## Drosophila melanogaster Apf, Diadenosine tetraphosphate hydrolase

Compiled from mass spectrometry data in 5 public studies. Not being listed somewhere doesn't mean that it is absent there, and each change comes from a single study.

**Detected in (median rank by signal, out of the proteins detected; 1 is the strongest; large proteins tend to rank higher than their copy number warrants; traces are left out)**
* head  #2100 of 4600 (2 studies, 1600 to 2500)
* whole body  #1800 of 3100 (1 study)

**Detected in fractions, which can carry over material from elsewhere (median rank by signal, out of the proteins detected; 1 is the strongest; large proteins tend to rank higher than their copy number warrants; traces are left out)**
* L2-4 cells, cytoplasm  #950 of 3300 (1 study)

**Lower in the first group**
* Fl(2)d knockdown vs lacZ control knockdown — Drosophila S2R+ cells — quantified only in lacZ control (n=4)